Aedes aegypti Farnesyl pyrophosphate synthase (5578269) [Q17F78]

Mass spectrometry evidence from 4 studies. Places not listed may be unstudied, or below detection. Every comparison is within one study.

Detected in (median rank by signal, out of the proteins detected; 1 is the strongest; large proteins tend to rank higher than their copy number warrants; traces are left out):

- Aag-2 cells (Aedes aegypti with Chikungunya virus): no. 180 of 1300 (1 study)
- Aag-2 cells: no. 250 of 1400 (1 study)
- midgut: no. 840 of 2900 (1 study)
- testis (Aedes aegypti with Wolbachia pipientis): no. 1200 of 2400 (1 study)

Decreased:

- whole fourth-instar larvae of Aedes aegypti Rockefeller strain; 10 mM hemin for 24 h vs untreated: quantified only in Larvae control (n=3)

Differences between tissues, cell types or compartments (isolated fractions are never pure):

- Aedes aegypti; early embryo vs testis: quantified only in testis (n=3)